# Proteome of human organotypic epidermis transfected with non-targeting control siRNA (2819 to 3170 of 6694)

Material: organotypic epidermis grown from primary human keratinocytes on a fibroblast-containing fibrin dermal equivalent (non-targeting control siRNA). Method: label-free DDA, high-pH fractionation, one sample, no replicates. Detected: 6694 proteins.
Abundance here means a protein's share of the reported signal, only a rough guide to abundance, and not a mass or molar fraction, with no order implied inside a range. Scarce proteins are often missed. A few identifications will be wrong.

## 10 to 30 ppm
A0A088A4T8; A0A088ATP8; Arylacetamide deacetylase-like 2 (AADACL2); Angio-associated migratory cell protein (AAMP); Alanine--tRNA ligase, mitochondrial (AARS2); Iron-sulfur clusters transporter ABCB7, mitochondrial (ABCB7); Malonate--CoA ligase ACSF3, mitochondrial (ACSF3); Adenosine deaminase (ADA); Disintegrin and metalloproteinase domain-containing protein 10 (ADAM10); Adhesion G protein-coupled receptor L2 (ADGRL2); Activity-dependent neuroprotector homeobox protein (ADNP); ATPase family gene 2 protein homolog A (AFG2A); Aftiphilin (AFTPH); Aryl hydrocarbon receptor (AHR); A-kinase anchor protein 8-like (AKAP8L); Methylmalonate-semialdehyde/malonate-semialdehyde dehydrogenase [acylating], mitochondrial (ALDH6A1); Dol-P-Man:Man(7)GlcNAc(2)-PP-Dol alpha-1,6-mannosyltransferase (ALG12); Dolichyl-phosphate beta-glucosyltransferase (ALG5); Polyunsaturated fatty acid lipoxygenase ALOX15B (ALOX15B); Hydroperoxide isomerase ALOXE3 (ALOXE3); ALS2 C-terminal-like protein (ALS2CL); AMP deaminase 2 (AMPD2).
AMP deaminase 3 (AMPD3); Anaphase-promoting complex subunit 1 (ANAPC1); ank3b; Serine/threonine-protein phosphatase 6 regulatory ankyrin repeat subunit A (ANKRD28); Acidic leucine-rich nuclear phosphoprotein 32 family member E (ANP32E); AP-2 complex subunit sigma (AP2S1); AP-4 complex subunit beta-1 (AP4B1); AP-4 complex subunit epsilon-1 (AP4E1); Amyloid beta precursor like protein 2 (APLP2); Apolipoprotein L2 (APOL2); Arf-GAP with Rho-GAP domain, ANK repeat and PH domain-containing protein 1 (ARAP1); ADP-ribosylation factor GTPase-activating protein 1 (ARFGAP1); Rho GTPase-activating protein 27 (ARHGAP27); Rho guanine nucleotide exchange factor 2 (ARHGEF2); Argininosuccinate lyase (ASL); Autophagy-related protein 9A (ATG9A); Plasma membrane calcium-transporting ATPase 1 (ATP2B1); Calcium-transporting ATPase type 2C member 1 (ATP2C1); ATP synthase F(0) complex subunit k, mitochondrial (ATP5MK); ATP synthase peripheral stalk subunit F6, mitochondrial (ATP5PF); V-type proton ATPase 116 kDa subunit a 4 (ATP6V0A4); Probable phospholipid-transporting ATPase IIA (ATP9A).
Lipid droplet-regulating VLDL assembly factor AUP1 (AUP1); Beta-1,4-galactosyltransferase 5 (B4GALT5); BRISC and BRCA1-A complex member 1 (BABAM1); BRCA2 and CDKN1A-interacting protein (BCCIP); Golgi-resident adenosine 3',5'-bisphosphate 3'-phosphatase (BPNT2); Bystin (BYSL); Protein C10 (C12orf57); Calcium-binding protein 39-like (CAB39L); Caspase-10 (CASP10); Carbonyl reductase [NADPH] 3 (CBR3); Coiled-coil domain-containing protein 6 (CCDC6); CDP-diacylglycerol--inositol 3-phosphatidyltransferase (CDIPT); Cyclin-dependent kinase 12 (CDK12); Charged multivesicular body protein 3 (CHMP3); Inhibitor of nuclear factor kappa-B kinase subunit alpha (CHUK); Probable cytosolic iron-sulfur protein assembly protein CIAO1 (CIAO1); CDGSH iron-sulfur domain-containing protein 1 (CISD1); H(+)/Cl(-) exchange transporter 3 (CLCN3); Claudin-1 (CLDN1); ATP-dependent Clp protease proteolytic subunit, mitochondrial (CLPP); Protein cornichon homolog 1 (CNIH1); Conserved oligomeric Golgi complex subunit 5 (COG5).
Carboxypeptidase M (CPM); Copine-2 (CPNE2); Very large A-kinase anchor protein (CRYBG3); Lambda-crystallin homolog (CRYL1); Casein kinase I isoform epsilon (CSNK1E); Casein kinase I isoform gamma-3 (CSNK1G3); Cysteine and glycine-rich protein 2 (CSRP2); Beta-catenin-like protein 1 (CTNNBL1); Cullin-4B (CUL4B); ATP-dependent RNA helicase DDX24 (DDX24); Diacylglycerol O-acyltransferase 2 (DGAT2); Deoxyhypusine synthase (DHPS); Pre-mRNA-splicing factor ATP-dependent RNA helicase PRP16 (DHX38); Protein diaphanous homolog 2 (DIAPH2); DIS3-like exonuclease 2 (DIS3L2); Dynein axonemal assembly factor 5 (DNAAF5); DnaJ homolog subfamily B member 11 (DNAJB11); DnaJ homolog subfamily B member 6 (DNAJB6); DnaJ homolog subfamily C member 10 (DNAJC10); Dedicator of cytokinesis protein 1 (DOCK1); D-aminoacyl-tRNA deacylase 1 (DTD1); Dynein light chain Tctex-type 1 (DYNLT1).
Nondiscriminating glutamyl-tRNA synthetase EARS2, mitochondrial (EARS2); Protein EFR3 homolog A (EFR3A); eIF-2-alpha kinase GCN2 (EIF2AK4); Eukaryotic translation initiation factor 4 gamma 3 (EIF4G3); EARP and GARP complex-interacting protein 1 (EIPR1); Elongator complex protein 2 (ELP2); Echinoderm microtubule-associated protein-like 3 (EML3); Gamma-enolase (ENO2); EPM2A-interacting protein 1 (EPM2AIP1); Epsin-3 (EPN3); Endoplasmic reticulum-Golgi intermediate compartment protein 2 (ERGIC2); ERI1 exoribonuclease 3 (ERI3); FAS-associated death domain protein (FADD); Protocadherin Fat 1 (FAT1); RNA-binding protein FXR2 (FXR2); Polypeptide N-acetylgalactosaminyltransferase 1 (GALNT1); Glutamate--cysteine ligase catalytic subunit (GCLC); Ribosome-releasing factor 2, mitochondrial (GFM2); Gap junction alpha-1 protein (GJA1); Alpha-galactosidase A (GLA); Golgi SNAP receptor complex member 1 (GOSR1); Gephyrin (GPHN).
Alanine aminotransferase 2 (GPT2); Glutathione peroxidase 2 (GPX2); Grainyhead-like protein 1 homolog (GRHL1); GRIP1-associated protein 1 (GRIPAP1); Glycogen synthase kinase-3 alpha (GSK3A); GSK3B-interacting protein (GSKIP); General transcription factor 3C polypeptide 2 (GTF3C2); General transcription factor 3C polypeptide 3 (GTF3C3); General transcription factor 3C polypeptide 5 (GTF3C5); Very-long-chain (3R)-3-hydroxyacyl-CoA dehydratase 2 (HACD2); Histone acetyltransferase type B catalytic subunit (HAT1); Hepatoma-derived growth factor-related protein 3 (HDGFL3); Porphobilinogen deaminase (HMBS); Heterogeneous nuclear ribonucleoprotein L-like (HNRNPLL); Protein Hook homolog 1 (HOOK1); Protein Hook homolog 2 (HOOK2); HCLS1-binding protein 3 (HS1BP3); 3-keto-steroid reductase/17-beta-hydroxysteroid dehydrogenase 7 (HSD17B7); Heat shock 70 kDa protein 6 (HSPA6/HSPA7); Serine protease HTRA2, mitochondrial (HTRA2); Huntingtin-interacting protein K (HYPK); Insulin-like growth factor 2 mRNA-binding protein 3 (IGF2BP3).
Protein Red (Ik); U3 small nucleolar ribonucleoprotein protein IMP3 (IMP3); Inositol polyphosphate 1-phosphatase (INPP1); Inositol polyphosphate 5-phosphatase K (INPP5K); Inositol-3-phosphate synthase 1 (ISYNA1); Integrin beta-5 (ITGB5); Protein IWS1 homolog (IWS1); KN motif and ankyrin repeat domain-containing protein 1 (KANK1); Uncharacterized protein KIAA2013 (KIAA2013); Kinesin-like protein KIF21A (KIF21A); KIF-binding protein (KIFBP); Kinesin-like protein KIFC3 (KIFC3); Kallikrein-8 (KLK8); Keratin, type II cytoskeletal 75 (KRT75); Laminin subunit alpha-5 (LAMA5); Leucine--tRNA ligase, mitochondrial (LARS2); Ribosomal biogenesis protein LAS1L (LAS1L); LIM and SH3 domain protein 1 (LASP1); Lipid droplet assembly factor 1 (LDAF1); Leupaxin (LPXN); U6 snRNA-associated Sm-like protein LSm4 (LSM4); U6 snRNA-associated Sm-like protein LSm8 (LSM8).
Luc7-like protein 3 (LUC7L3); Latexin (LXN); Methyl-CpG-binding domain protein 2 (MBD2); Mini-chromosome maintenance complex-binding protein (MCMBP); Methionine aminopeptidase 2 (METAP2); eEF1A lysine and N-terminal methyltransferase (METTL13); Molybdate-anion transporter (MFSD5); Misshapen-like kinase 1 (MINK1); Multiple inositol polyphosphate phosphatase 1 (MINPP1); Protein MIX23 (MIX23); Helicase MOV-10 (MOV10); Large ribosomal subunit protein uL10m (MRPL10); Large ribosomal subunit protein bL21m (MRPL21); Large ribosomal subunit protein uL23m (MRPL23); Large ribosomal subunit protein mL45 (MRPL45); Large ribosomal subunit protein mL50 (MRPL50); Large ribosomal subunit protein bL9m (MRPL9); Small ribosomal subunit protein uS10m (MRPS10); Small ribosomal subunit protein bS16m (MRPS16); Ribosome-recycling factor, mitochondrial (MRRF); mRNA turnover protein 4 homolog (MRTO4); Metastasis-associated protein MTA1 (MTA1).
Myotubularin (MTM1); Metaxin-1 (MTX1); Unconventional myosin-XIX (MYO19); N-alpha-acetyltransferase 35, NatC auxiliary subunit (NAA35); Alpha-N-acetylgalactosaminidase (NAGA); Neuron navigator 1 (NAV1); Neurobeachin-like protein 1 (NBEAL1); SH2/SH3 adapter protein NCK1 (NCK1); Cytoplasmic protein NCK2 (NCK2); Nuclear receptor coactivator 5 (NCOA5); Nucleoporin NDC1 (NDC1); Nuclear distribution protein nudE homolog 1 (NDE1); Protein NDRG3 (NDRG3); NADH dehydrogenase [ubiquinone] 1 alpha subcomplex assembly factor 4 (NDUFAF4); Neurofibromin (NF1); MKI67 FHA domain-interacting nucleolar phosphoprotein (NIFK); 60S ribosome subunit biogenesis protein NIP7 homolog (NIP7); 60S ribosomal export protein NMD3 (NMD3); Nucleoside diphosphate kinase A (NME1); Nicotinamide riboside kinase 1 (NMRK1); Nucleolar complex protein 3 homolog (NOC3L); H/ACA ribonucleoprotein complex subunit 3 (NOP10).
Nucleolar protein 9 (NOP9); Nuclear receptor-binding protein 2 (NRBP2); 5'(3')-deoxyribonucleotidase, cytosolic type (NT5C); 5'-nucleotidase domain-containing protein 2 (NT5DC2); Cancer-related nucleoside-triphosphatase (NTPCR); Iron-sulfur cluster transfer protein NUBPL (NUBPL); Nuclear migration protein nudC (NUDC); Nucleoporin NUP35 (NUP35); Nuclear RNA export factor 1 (NXF1); 2'-5'-oligoadenylate synthase 1 (OAS1); Inositol polyphosphate 5-phosphatase OCRL (OCRL); ORM1-like protein 2 (ORMDL2); Prolyl 3-hydroxylase 1 (P3H1); Phosphofurin acidic cluster sorting protein 1 (PACS1); Protein kinase C and casein kinase substrate in neurons protein 3 (PACSIN3); Protein PALS1 (PALS1); Pannexin-1 (PANX1); Poly(A) polymerase alpha (PAPOLA); Partitioning defective 6 homolog beta (PARD6B); Protein mono-ADP-ribosyltransferase PARP14 (PARP14); InaD-like protein (PATJ); PRKC apoptosis WT1 regulator protein (PAWR).
PAX3- and PAX7-binding protein 1 (PAXBP1); PCI domain-containing protein 2 (PCID2); Prenylcysteine oxidase 1-like (PCYOX1L); 28 kDa heat- and acid-stable phosphoprotein (PDAP1); Peroxisomal biogenesis factor 19 (PEX19/DCAF8); Prefoldin subunit 6 (PFDN6); Phosphorylase b kinase regulatory subunit alpha, skeletal muscle isoform (PHKA1); Piezo-type mechanosensitive ion channel component 1 (PIEZO1); GPI-anchor transamidase (PIGK); GPI-anchor transamidase component PIGT (PIGT); Phosphatidylinositol 4-phosphate 3-kinase C2 domain-containing subunit beta (PIK3C2B); Phosphatidylinositol 3-kinase catalytic subunit type 3 (PIK3C3); Phosphatidylinositol 4,5-bisphosphate 3-kinase catalytic subunit beta isoform (PIK3CB); Peptidyl-prolyl cis-trans isomerase NIMA-interacting 1 (PIN1); 1-phosphatidylinositol 4,5-bisphosphate phosphodiesterase gamma-1 (PLCG1); 5'-3' exonuclease PLD3 (PLD3); Pleckstrin homology domain-containing family M member 2 (PLEKHM2); Pleckstrin homology domain-containing family N member 1 (PLEKHN1); Phospholipid phosphatase 1 (PLPP1); Phospholipid scramblase 1 (PLSCR1); Phosphomannomutase 2 (PMM2); Patatin-like phospholipase domain-containing protein 2 (PNPLA2).
DNA-directed RNA polymerases I, II, and III subunit RPABC1 (POLR2E); DNA-directed RNA polymerases I, II, and III subunit RPABC3 (POLR2H); Liprin-alpha-1 (PPFIA1); Serine/threonine-protein phosphatase 6 regulatory subunit 3 (PPP6R3); Pre-mRNA-splicing factor 38A (PRPF38A); Phosphoribosyl pyrophosphate synthase-associated protein 1 (PRPSAP1); Protein PRRC2A (PRRC2A); Prostamide/prostaglandin F synthase (PRXL2B); Pregnancy-specific beta-1-glycoprotein 4 (PSG4); Phosphoserine phosphatase (PSPH); Pumilio homolog 1 (PUM1); Transcriptional regulator protein Pur-beta (PURB); Peroxidasin homolog (PXDN); Ras-related protein Rab-13 (RAB13); Ras-related protein Rab-8A (RAB8A); Rab-like protein 6 (RABL6); Ran-binding protein 3 (RANBP3); Ras GTPase-activating protein nGAP (RASAL2); Reticulocalbin-2 (RCN2); Retinol dehydrogenase 10 (RDH10); Reticulophagy regulator 3 (RETREG3); Raftlin (RFTN1).
Ral guanine nucleotide dissociation stimulator-like 2 (RGL2); Ribosomal protein uL30-like (RPL7L1); Ras-related GTP-binding protein C (RRAGC); Reticulon-3 (RTN3); Scaffold attachment factor B1 (SAFB); Specifically androgen-regulated gene protein (SARG); Sec1 family domain-containing protein 2 (SCFD2); Retinoid-inducible serine carboxypeptidase (SCPEP1); Secernin-2 (SCRN2); Protein transport protein Sec61 subunit gamma (SEC61G); Protein adenylyltransferase SelO, mitochondrial (SELENOO); Semaphorin-4B (SEMA4B); Sentrin-specific protease 3 (SENP3); Sestrin-2 (SESN2); Sialate O-acetylesterase (SIAE); Sigma non-opioid intracellular receptor 1 (SIGMAR1); Proton-coupled zinc antiporter SLC30A1 (SLC30A1); High affinity copper uptake protein 1 (SLC31A1); SLC35A4 upstream open reading frame protein (SLC35A4); Sodium-coupled neutral amino acid symporter 2 (SLC38A2); SWI/SNF-related matrix-associated actin-dependent regulator of chromatin subfamily B member 1 (Smarcb1); Sphingomyelin phosphodiesterase (SMPD1).
Cyclic GMP-AMP phosphodiesterase SMPDL3A (SMPDL3A); Gamma-synuclein (SNCG); Beta-2-syntrophin (SNTB2); Sorting nexin-18 (SNX18); Sorting nexin-4 (SNX4); Sortilin (SORT1); Ankyrin repeat domain-containing protein SOWAHC (SOWAHC); Nuclear autoantigen Sp-100 (SP100); Sperm-associated antigen 1 (SPAG1); Signal peptidase complex subunit 1 (SPCS1); Spatacsin (SPG11); Cornifin-B (SPRR1B); Small proline-rich protein 3 (SPRR3); Splicing regulatory glutamine/lysine-rich protein 1 (SREK1); Serine racemase (SRR); Serine/arginine-rich splicing factor 2 (SRSF2); Signal transducing adapter molecule 1 (STAM); Stimulator of interferon genes protein (STING1); Serine/threonine-protein kinase 10 (STK10); Serine/threonine-protein kinase 3 (STK3); Extracellular sulfatase Sulf-2 (SULF2); Formylglycine-generating enzyme (SUMF1).
TGF-beta-activated kinase 1 and MAP3K7-binding protein 1 (TAB1); Transducin beta-like protein 2 (TBL2); Telomerase protein component 1 (TEP1); Testis-expressed protein 2 (TEX2); THO complex subunit 5 (THOC5); Thimet oligopeptidase (THOP1); Mitochondrial import inner membrane translocase subunit Tim23 (TIMM23/TIMM23B); Metalloproteinase inhibitor 2 (TIMP2); Transmembrane and coiled-coil domains protein 1 (TMCC1); Transmembrane emp24 domain-containing protein 1 (TMED1); Transmembrane emp24 domain-containing protein 3 (TMED3); DGAT1/2-independent enzyme synthesizing storage lipids (TMEM68); Transmembrane protease serine 11E (TMPRSS11E); Thioredoxin-related transmembrane protein 4 (TMX4); Tripartite motif-containing protein 5 (TRIM5); Triple functional domain protein (TRIO); Transformation/transcription domain-associated protein (TRRAP); Pre-rRNA-processing protein TSR1 homolog (TSR1); Protein tweety homolog 3 (TTYH3); UDP-N-acetylhexosamine pyrophosphorylase-like protein 1 (UAP1L1); Ubiquitin-associated domain-containing protein 2 (UBAC2); Ubiquitin-associated protein 2 (UBAP2).
(E3-independent) E2 ubiquitin-conjugating enzyme (UBE2O); Ubiquitin-conjugating enzyme E2 Z (UBE2Z); Ubiquitin domain-containing protein UBFD1 (UBFD1); UBX domain-containing protein 7 (UBXN7); Serine/threonine-protein kinase ULK3 (ULK3); Unhealthy ribosome biogenesis protein 2 homolog (URB2); Ubiquitin carboxyl-terminal hydrolase 19 (USP19); U3 small nucleolar RNA-associated protein 15 homolog (UTP15); Small subunit processome component 20 homolog (UTP20); Vesicle-associated membrane protein 3 (VAMP3); Vang-like protein 1 (VANGL1); Vacuolar protein-sorting-associated protein 25 (VPS25); Vacuolar protein sorting-associated protein 8 homolog (VPS8); Ribosome biogenesis protein WDR12 (WDR12); pre-mRNA 3' end processing protein WDR33 (WDR33); WD repeat-containing protein 47 (WDR47); Protein YIF1A (YIF1A); Zinc finger protein-like 1 (ZFPL1); Zinc finger RNA-binding protein (ZFR); Zinc finger FYVE domain-containing protein 26 (ZFYVE26); BUB3-interacting and GLEBS motif-containing protein ZNF207 (ZNF207); Zinc finger protein ZPR1 (ZPR1).